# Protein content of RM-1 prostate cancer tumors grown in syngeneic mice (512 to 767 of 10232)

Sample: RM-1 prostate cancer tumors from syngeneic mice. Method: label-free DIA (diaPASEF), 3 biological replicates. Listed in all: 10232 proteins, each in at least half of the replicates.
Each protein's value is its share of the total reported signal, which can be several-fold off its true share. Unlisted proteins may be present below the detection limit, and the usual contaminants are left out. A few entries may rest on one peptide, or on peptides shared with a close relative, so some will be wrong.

| gene | protein id | name | amount (%) |
| --- | --- | --- | --- |
| Copa | Q8CIE6 | Coatomer subunit alpha | 0.038 |
| Cd109 | Q8R422 | CD109 antigen | 0.038 |
| Snrpa1 | P57784 | U2 small nuclear ribonucleoprotein A' | 0.038 |
| Gpd2 | Q64521 | Glycerol-3-phosphate dehydrogenase, mitochondrial | 0.038 |
| Bcap31 | Q61335 | B-cell receptor-associated protein 31 | 0.038 |
| Apex1 | P28352 | DNA repair nuclease/redox regulator APEX1 | 0.038 |
| Psmc4 | P54775 | 26S proteasome regulatory subunit 6B | 0.037 |
| Api5 | O35841 | Apoptosis inhibitor 5 | 0.037 |
| Erp29 | P57759 | Endoplasmic reticulum resident protein 29 | 0.037 |
| Rps24 | P62849 | Small ribosomal subunit protein eS24 | 0.037 |
| Copb1 | Q9JIF7 | Coatomer subunit beta | 0.037 |
| Serpina3k | P07759 | Serine protease inhibitor A3K | 0.037 |
| Actr5 | Q80US4 | Actin-related protein 5 | 0.037 |
| Idh1 | O88844 | Isocitrate dehydrogenase [NADP] cytoplasmic | 0.037 |
| Myadm | O35682 | Myeloid-associated differentiation marker | 0.037 |
| Ifi204 | P0DOV2 | Interferon-activable protein 204 | 0.037 |
| Serpina1e | Q00898 | Alpha-1-antitrypsin 1-5 | 0.037 |
| Cnn3 | Q9DAW9 | Calponin-3 | 0.037 |
| Cand1 | Q6ZQ38 | Cullin-associated NEDD8-dissociated protein 1 | 0.037 |
| Arl6ip5 | Q8R5J9 | PRA1 family protein 3 | 0.036 |
| Capzb | P47757 | F-actin-capping protein subunit beta | 0.036 |
| Etf1 | Q8BWY3 | Eukaryotic peptide chain release factor subunit 1 | 0.036 |
| Eif2s1 | Q6ZWX6 | Eukaryotic translation initiation factor 2 subunit 1 | 0.036 |
| Lgals9 | O08573 | Galectin-9 | 0.036 |
| Hk1 | P17710 | Hexokinase-1 | 0.036 |
| Mogs | Q80UM7 | Mannosyl-oligosaccharide glucosidase | 0.036 |
| Fn1 | P11276 | Fibronectin | 0.036 |
| Nes | Q6P5H2 | Nestin | 0.036 |
| Nudc | O35685 | Nuclear migration protein nudC | 0.036 |
| Psma3 | O70435 | Proteasome subunit alpha type-3 | 0.035 |
| Slc16a1 | P53986 | Monocarboxylate transporter 1 | 0.035 |
| Psma5 | Q9Z2U1 | Proteasome subunit alpha type-5 | 0.035 |
| Thrap3 | Q569Z6 | Thyroid hormone receptor-associated protein 3 | 0.035 |
| Rpl9 | P51410 | Large ribosomal subunit protein uL6 | 0.035 |
| Rrbp1 | Q99PL5 | Ribosome-binding protein 1 | 0.035 |
| Pafah1b2 | Q61206 | Platelet-activating factor acetylhydrolase IB subunit alpha2 | 0.035 |
| Top1 | Q04750 | DNA topoisomerase 1 | 0.035 |
| Cox6b1 | P56391 | Cytochrome c oxidase subunit 6B1 | 0.035 |
| Atp1b3 | P97370 | Sodium/potassium-transporting ATPase subunit beta-3 | 0.035 |
| Anxa7 | Q07076 | Annexin A7 | 0.035 |
| Cnbp | P53996 | CCHC-type zinc finger nucleic acid binding protein | 0.035 |
| Pgrmc1 | O55022 | Membrane-associated progesterone receptor component 1 | 0.035 |
| Rpl21 | O09167 | Large ribosomal subunit protein eL21 | 0.035 |
| Rpl36a | P83882 | Large ribosomal subunit protein eL42 | 0.035 |
| Arpc1b | Q9WV32 | Actin-related protein 2/3 complex subunit 1B | 0.035 |
| Slc25a11 | Q9CR62 | Mitochondrial 2-oxoglutarate/malate carrier protein | 0.035 |
| Myof | Q69ZN7 | Myoferlin | 0.034 |
| Mtch2 | Q791V5 | Mitochondrial carrier homolog 2 | 0.034 |
| Acat1 | Q8QZT1 | Acetyl-CoA acetyltransferase, mitochondrial | 0.034 |
| Pdha2 | P35487 | Pyruvate dehydrogenase E1 component subunit alpha, testis-specific form, mitochondrial | 0.034 |
| Ppp2r1a | Q76MZ3 | Serine/threonine-protein phosphatase 2A 65 kDa regulatory subunit A alpha isoform | 0.034 |
| Sub1 | P11031 | Activated RNA polymerase II transcriptional coactivator p15 | 0.034 |
| Ctnnd1 | P30999 | Catenin delta-1 | 0.034 |
| Psma1 | Q9R1P4 | Proteasome subunit alpha type-1 | 0.034 |
| Usp14 | Q9JMA1 | Ubiquitin carboxyl-terminal hydrolase 14 | 0.034 |
| Dhx15 | O35286 | ATP-dependent RNA helicase DHX15 | 0.034 |
| Psmd7 | P26516 | 26S proteasome non-ATPase regulatory subunit 7 | 0.034 |
| Snrnp200 | Q6P4T2 | U5 small nuclear ribonucleoprotein 200 kDa helicase | 0.034 |
| Cep104 | Q80V31 | Centrosomal protein of 104 kDa | 0.033 |
| Gtf3c4 | Q8BMQ2 | General transcription factor 3C polypeptide 4 | 0.033 |
| Galk1 | Q9R0N0 | Galactokinase | 0.033 |
| Skp1 | Q9WTX5 | S-phase kinase-associated protein 1 | 0.033 |
| Mrpl12 | Q9DB15 | Large ribosomal subunit protein bL12m | 0.033 |
| Ctsd | P18242 | Cathepsin D | 0.033 |
| Psmb6 | Q60692 | Proteasome subunit beta type-6 | 0.033 |
| Naxe | Q8K4Z3 | NAD(P)H-hydrate epimerase | 0.033 |
| Asah1 | Q9WV54 | Acid ceramidase | 0.033 |
| Srrt | Q99MR6 | Serrate RNA effector molecule homolog | 0.033 |
| Arcn1 | Q5XJY5 | Coatomer subunit delta | 0.033 |
| Ap1b1 | O35643 | AP-1 complex subunit beta-1 | 0.033 |
| Eif4a3 | Q91VC3 | Eukaryotic initiation factor 4A-III | 0.033 |
| Ehd2 | Q8BH64 | EH domain-containing protein 2 | 0.033 |
| Suclg1 | Q9WUM5 | Succinate--CoA ligase [ADP/GDP-forming] subunit alpha, mitochondrial | 0.033 |
| Immt | Q8CAQ8 | MICOS complex subunit Mic60 | 0.033 |
| Rpl29 | P47915 | Large ribosomal subunit protein eL29 | 0.033 |
| Manf | Q9CXI5 | Mesencephalic astrocyte-derived neurotrophic factor | 0.033 |
| Hdgf | P51859 | Hepatoma-derived growth factor | 0.032 |
| Lbr | Q3U9G9 | Delta(14)-sterol reductase LBR | 0.032 |
| Fubp1 | Q91WJ8 | Far upstream element-binding protein 1 | 0.032 |
| Psmc1 | P62192 | 26S proteasome regulatory subunit 4 | 0.032 |
| Ndufv2 | Q9D6J6 | NADH dehydrogenase [ubiquinone] flavoprotein 2, mitochondrial | 0.032 |
| Psmd6 | Q99JI4 | 26S proteasome non-ATPase regulatory subunit 6 | 0.032 |
| Aldh18a1 | Q9Z110 | Delta-1-pyrroline-5-carboxylate synthase | 0.032 |
| Lnpep | Q8C129 | Leucyl-cystinyl aminopeptidase | 0.032 |
| Caprin1 | Q60865 | Caprin-1 | 0.032 |
| Itgb1 | P09055 | Integrin beta-1 | 0.032 |
| Ogdh | Q60597 | 2-oxoglutarate dehydrogenase complex component E1 | 0.032 |
| Eif2s3y | Q9Z0N2 | Eukaryotic translation initiation factor 2 subunit 3, Y-linked | 0.032 |
| Myh11 | O08638 | Myosin-11 | 0.032 |
| Oat | P29758 | Ornithine aminotransferase, mitochondrial | 0.032 |
| Rab18 | P35293 | Ras-related protein Rab-18 | 0.032 |
| Gar1 | Q9CY66 | H/ACA ribonucleoprotein complex subunit 1 | 0.032 |
| Psmb2 | Q9R1P3 | Proteasome subunit beta type-2 | 0.031 |
| Snrpd1 | P62315 | Small nuclear ribonucleoprotein Sm D1 | 0.031 |
| Hdgfl2 | Q3UMU9 | Hepatoma-derived growth factor-related protein 2 | 0.031 |
| Tmed5 | Q9CXE7 | Transmembrane emp24 domain-containing protein 5 | 0.031 |
| Tnpo1 | Q8BFY9 | Transportin-1 | 0.031 |
| Cnpy2 | Q9QXT0 | Protein canopy homolog 2 | 0.031 |
| Psmb1 | O09061 | Proteasome subunit beta type-1 | 0.031 |
| Psmb8 | P28063 | Proteasome subunit beta type-8 | 0.031 |
| Hdac1 | O09106 | Histone deacetylase 1 | 0.031 |
| Sptbn1 | Q62261 | Spectrin beta chain, non-erythrocytic 1 | 0.031 |
| Ndufs3 | Q9DCT2 | NADH dehydrogenase [ubiquinone] iron-sulfur protein 3, mitochondrial | 0.031 |
| Sec63 | Q8VHE0 | Translocation protein SEC63 homolog | 0.031 |
| Dnaja2 | Q9QYJ0 | DnaJ homolog subfamily A member 2 | 0.031 |
| Kars1 | Q99MN1 | Lysine--tRNA ligase | 0.031 |
| Hspg2 | Q05793 | Basement membrane-specific heparan sulfate proteoglycan core protein | 0.031 |
| Bub3 | Q9WVA3 | Mitotic checkpoint protein BUB3 | 0.031 |
| Nolc1 | E9Q5C9 | Nucleolar and coiled-body phosphoprotein 1 | 0.03 |
| Psat1 | Q99K85 | Phosphoserine aminotransferase | 0.03 |
| Hdlbp | Q8VDJ3 | Vigilin | 0.03 |
| Acp1 | Q9D358 | Low molecular weight phosphotyrosine protein phosphatase | 0.03 |
| Mtcl1 | Q3UHU5 | Microtubule cross-linking factor 1 | 0.03 |
| Macroh2a1 | Q9QZQ8 | Core histone macro-H2A.1 | 0.03 |
| Erp44 | Q9D1Q6 | Endoplasmic reticulum resident protein 44 | 0.03 |
| Cept1 | Q8BGS7 | Choline/ethanolaminephosphotransferase 1 | 0.03 |
| Surf4 | Q64310 | Surfeit locus protein 4 | 0.03 |
| Nop2 | Q922K7 | 28S rRNA (cytosine-C(5))-methyltransferase | 0.03 |
| Casp3 | P70677 | Caspase-3 | 0.03 |
| Adar | Q99MU3 | Double-stranded RNA-specific adenosine deaminase | 0.03 |
| Ostc | Q78XF5 | Oligosaccharyltransferase complex subunit OSTC | 0.03 |
| Cdk1 | P11440 | Cyclin-dependent kinase 1 | 0.03 |
| Ndufa13 | Q9ERS2 | NADH dehydrogenase [ubiquinone] 1 alpha subcomplex subunit 13 | 0.03 |
| Acadm | P45952 | Medium-chain specific acyl-CoA dehydrogenase, mitochondrial | 0.03 |
| Lrpprc | Q6PB66 | Leucine-rich PPR motif-containing protein, mitochondrial | 0.029 |
| Atp5f1e | P56382 | ATP synthase F(1) complex subunit epsilon, mitochondrial | 0.029 |
| Rpl39 | P62892 | Large ribosomal subunit protein eL39 | 0.029 |
| Pck2 | Q8BH04 | Phosphoenolpyruvate carboxykinase [GTP], mitochondrial | 0.029 |
| Copb2 | O55029 | Coatomer subunit beta' | 0.029 |
| Gnas | P63094 | Guanine nucleotide-binding protein G(s) subunit alpha isoforms short | 0.029 |
| Ahsa1 | Q8BK64 | Activator of 90 kDa heat shock protein ATPase homolog 1 | 0.029 |
| Eloc | P83940 | Elongin-C | 0.029 |
| H2-K1 | P01901 | H-2 class I histocompatibility antigen, K-B alpha chain | 0.029 |
| Stoml2 | Q99JB2 | Stomatin-like protein 2, mitochondrial | 0.029 |
| Pfkl | P12382 | ATP-dependent 6-phosphofructokinase, liver type | 0.029 |
| Rars1 | Q9D0I9 | Arginine--tRNA ligase, cytoplasmic | 0.029 |
| Pafah1b1 | P63005 | Platelet-activating factor acetylhydrolase IB subunit beta | 0.029 |
| Echs1 | Q8BH95 | Enoyl-CoA hydratase, mitochondrial | 0.029 |
| Nup93 | Q8BJ71 | Nuclear pore complex protein Nup93 | 0.029 |
| Gnai3 | Q9DC51 | Guanine nucleotide-binding protein G(i) subunit alpha-3 | 0.029 |
| Ube2i | P63280 | SUMO-conjugating enzyme UBC9 | 0.029 |
| Txndc17 | Q9CQM5 | Thioredoxin domain-containing protein 17 | 0.029 |
| Tecr | Q9CY27 | Very-long-chain enoyl-CoA reductase | 0.028 |
| Rps15 | P62843 | Small ribosomal subunit protein uS19 | 0.028 |
| Fbxl22 | Q8C7B6 | F-box and leucine-rich protein 22 | 0.028 |
| Pafah1b3 | Q61205 | Platelet-activating factor acetylhydrolase IB subunit alpha1 | 0.028 |
| Epb41l2 | O70318 | Band 4.1-like protein 2 | 0.028 |
| Ezr | P26040 | Ezrin | 0.028 |
| Pfkp | Q9WUA3 | ATP-dependent 6-phosphofructokinase, platelet type | 0.028 |
| H1-5 | P43276 | Histone H1.5 | 0.028 |
| Fasn | P19096 | Fatty acid synthase | 0.028 |
| Dut | Q9CQ43 | Deoxyuridine 5'-triphosphate nucleotidohydrolase | 0.028 |
| Eif2a | Q8BJW6 | Eukaryotic translation initiation factor 2A | 0.028 |
| Akr1b1 | P45376 | Aldo-keto reductase family 1 member B1 | 0.028 |
| H1-0 | P10922 | Histone H1.0 | 0.028 |
| Acsl6 | Q91WC3 | Long-chain-fatty-acid--CoA ligase 6 | 0.028 |
| Rab14 | Q91V41 | Ras-related protein Rab-14 | 0.028 |
| Tor1aip1 | Q921T2 | Torsin-1A-interacting protein 1 | 0.028 |
| Nucb1 | Q02819 | Nucleobindin-1 | 0.028 |
| Septin1 | P42209 | Septin-1 | 0.028 |
| Got1 | P05201 | Aspartate aminotransferase, cytoplasmic | 0.028 |
| G3bp2 | P97379 | Ras GTPase-activating protein-binding protein 2 | 0.028 |
| Lamb1 | P02469 | Laminin subunit beta-1 | 0.028 |
| Luc7l2 | Q7TNC4 | Putative RNA-binding protein Luc7-like 2 | 0.027 |
| Vwa5a | Q99KC8 | von Willebrand factor A domain-containing protein 5A | 0.027 |
| Hadha | Q8BMS1 | Trifunctional enzyme subunit alpha, mitochondrial | 0.027 |
| St13 | Q99L47 | Hsc70-interacting protein | 0.027 |
| Ipo7 | Q9EPL8 | Importin-7 | 0.027 |
| Cstb | Q62426 | Cystatin-B | 0.027 |
| Srsf9 | Q9D0B0 | Serine/arginine-rich splicing factor 9 | 0.027 |
| Stmn1 | P54227 | Stathmin | 0.027 |
| Sar1b | Q9CQC9 | Small COPII coat GTPase SAR1B | 0.027 |
| Chmp4b | Q9D8B3 | Charged multivesicular body protein 4b | 0.027 |
| Colgalt1 | Q8K297 | Procollagen galactosyltransferase 1 | 0.027 |
| Igf2bp2 | Q5SF07 | Insulin-like growth factor 2 mRNA-binding protein 2 | 0.027 |
| Tap2 | P36371 | Antigen peptide transporter 2 | 0.027 |
| Tm9sf4 | Q8BH24 | Transmembrane 9 superfamily member 4 | 0.027 |
| Samhd1 | Q60710 | Deoxynucleoside triphosphate triphosphohydrolase SAMHD1 | 0.027 |
| Iars1 | Q8BU30 | Isoleucine--tRNA ligase, cytoplasmic | 0.026 |
| G6pdx | Q00612 | Glucose-6-phosphate 1-dehydrogenase X | 0.026 |
| Fkbp11 | Q9D1M7 | Peptidyl-prolyl cis-trans isomerase FKBP11 | 0.026 |
| Eif3b | Q8JZQ9 | Eukaryotic translation initiation factor 3 subunit B | 0.026 |
| Anp32e | P97822 | Acidic leucine-rich nuclear phosphoprotein 32 family member E | 0.026 |
| Gars1 | Q9CZD3 | Glycine--tRNA ligase | 0.026 |
| Fth1 | P09528 | Ferritin heavy chain | 0.026 |
| Serpinb6 | Q60854 | Serpin B6 | 0.026 |
| Ivd | Q9JHI5 | Isovaleryl-CoA dehydrogenase, mitochondrial | 0.026 |
| Ppp1ca | P62137 | Serine/threonine-protein phosphatase PP1-alpha catalytic subunit | 0.026 |
| Akr1a1 | Q9JII6 | Aldo-keto reductase family 1 member A1 | 0.026 |
| Trap1 | Q9CQN1 | Heat shock protein 75 kDa, mitochondrial | 0.026 |
| Fxr2 | Q9WVR4 | RNA-binding protein FXR2 | 0.026 |
| Puf60 | Q3UEB3 | Poly(U)-binding-splicing factor PUF60 | 0.026 |
| Txnrd1 | Q9JMH6 | Thioredoxin reductase 1, cytoplasmic | 0.026 |
| Abcf1 | Q6P542 | ATP-binding cassette sub-family F member 1 | 0.026 |
| Eif4e | P63073 | Eukaryotic translation initiation factor 4E | 0.026 |
| Isg15 | Q64339 | Ubiquitin-like protein ISG15 | 0.026 |
| Dpysl4 | O35098 | Dihydropyrimidinase-related protein 4 | 0.026 |
| Krtcap2 | Q5RL79 | Dolichyl-diphosphooligosaccharide--protein glycosyltransferase subunit KCP2 | 0.026 |
| Qars1 | Q8BML9 | Glutamine--tRNA ligase | 0.026 |
| Esyt1 | Q3U7R1 | Extended synaptotagmin-1 | 0.026 |
| Aars1 | Q8BGQ7 | Alanine--tRNA ligase, cytoplasmic | 0.026 |
| Acaa1b | Q8VCH0 | 3-ketoacyl-CoA thiolase B, peroxisomal | 0.026 |
| Dpy30 | Q99LT0 | Protein dpy-30 homolog | 0.026 |
| Pdcd6ip | Q9WU78 | Programmed cell death 6-interacting protein | 0.026 |
| Ddx6 | P54823 | Probable ATP-dependent RNA helicase DDX6 | 0.026 |
| Cse1l | Q9ERK4 | Exportin-2 | 0.026 |
| Ube2l3 | P68037 | Ubiquitin-conjugating enzyme E2 L3 | 0.026 |
| Pitrm1 | Q8K411 | Presequence protease, mitochondrial | 0.026 |
| Lap3 | Q9CPY7 | Cytosol aminopeptidase | 0.026 |
| Pias4 | Q9JM05 | E3 SUMO-protein ligase PIAS4 | 0.025 |
| Psme2 | P97372 | Proteasome activator complex subunit 2 | 0.025 |
| S100a9 | P31725 | Protein S100-A9 | 0.025 |
| Cttn | Q60598 | Src substrate cortactin | 0.025 |
| Rad23b | P54728 | UV excision repair protein RAD23 homolog B | 0.025 |
| Myl6b | Q8CI43 | Myosin light chain 6B | 0.025 |
| Tuba1c | P68373 | Tubulin alpha-1C chain | 0.025 |
| Alg5 | Q9DB25 | Dolichyl-phosphate beta-glucosyltransferase | 0.025 |
| Cptp | Q8BS40 | Ceramide-1-phosphate transfer protein | 0.025 |
| Mtpn | P62774 | Myotrophin | 0.025 |
| Ergic1 | Q9DC16 | Endoplasmic reticulum-Golgi intermediate compartment protein 1 | 0.025 |
| Cldn10 | Q9Z0S6 | Claudin-10 | 0.025 |
| Mthfd1 | Q922D8 | C-1-tetrahydrofolate synthase, cytoplasmic | 0.025 |
| Ehd4 | Q9EQP2 | EH domain-containing protein 4 | 0.025 |
| Myo1c | Q9WTI7 | Unconventional myosin-Ic | 0.025 |
| Ddb1 | Q3U1J4 | DNA damage-binding protein 1 | 0.025 |
| Fkbp3 | Q62446 | Peptidyl-prolyl cis-trans isomerase FKBP3 | 0.025 |
| Eral1 | Q9CZU4 | GTPase Era, mitochondrial | 0.025 |
| Eif3h | Q91WK2 | Eukaryotic translation initiation factor 3 subunit H | 0.025 |
| Cdc42 | P60766 | Cell division control protein 42 homolog | 0.025 |
| Rhoa | Q9QUI0 | Transforming protein RhoA | 0.025 |
| Tnc | Q80YX1 | Tenascin | 0.025 |
| Sf3a3 | Q9D554 | Splicing factor 3A subunit 3 | 0.025 |
| Eif1 | P48024 | Eukaryotic translation initiation factor 1 | 0.025 |
| mt-Nd3 | P03899 | NADH-ubiquinone oxidoreductase chain 3 | 0.024 |
| Cox7c | P17665 | Cytochrome c oxidase subunit 7C, mitochondrial | 0.024 |
| Dync1h1 | Q9JHU4 | Cytoplasmic dynein 1 heavy chain 1 | 0.024 |
| Tagln3 | Q9R1Q8 | Transgelin-3 | 0.024 |
| Eif4g1 | Q6NZJ6 | Eukaryotic translation initiation factor 4 gamma 1 | 0.024 |
| Mtap | Q9CQ65 | S-methyl-5'-thioadenosine phosphorylase | 0.024 |
| Man2a1 | P27046 | Alpha-mannosidase 2 | 0.024 |
| Septin11 | Q8C1B7 | Septin-11 | 0.024 |
| Rbm39 | Q8VH51 | RNA-binding protein 39 | 0.024 |
| Ndufa9 | Q9DC69 | NADH dehydrogenase [ubiquinone] 1 alpha subcomplex subunit 9, mitochondrial | 0.024 |
| Tomm70 | Q9CZW5 | Mitochondrial import receptor subunit TOM70 | 0.024 |
| Fdps | Q920E5 | Farnesyl pyrophosphate synthase | 0.024 |
| Arhgef2 | Q60875 | Rho guanine nucleotide exchange factor 2 | 0.024 |
| Psmd13 | Q9WVJ2 | 26S proteasome non-ATPase regulatory subunit 13 | 0.024 |
| Prep | Q9QUR6 | Prolyl endopeptidase | 0.024 |
| Mmaa | Q8C7H1 | Methylmalonic aciduria type A homolog, mitochondrial | 0.024 |
| Mcm7 | Q61881 | DNA replication licensing factor MCM7 | 0.024 |
| Coro1a | O89053 | Coronin-1A | 0.024 |
| Psmc2 | P46471 | 26S proteasome regulatory subunit 7 | 0.024 |
| Tm9sf3 | Q9ET30 | Transmembrane 9 superfamily member 3 | 0.024 |
| Uqcrb | Q9D855 | Cytochrome b-c1 complex subunit 7 | 0.024 |
| Spcs3 | Q6ZWQ7 | Signal peptidase complex subunit 3 | 0.024 |
| Gtf2i | Q9ESZ8 | General transcription factor II-I | 0.024 |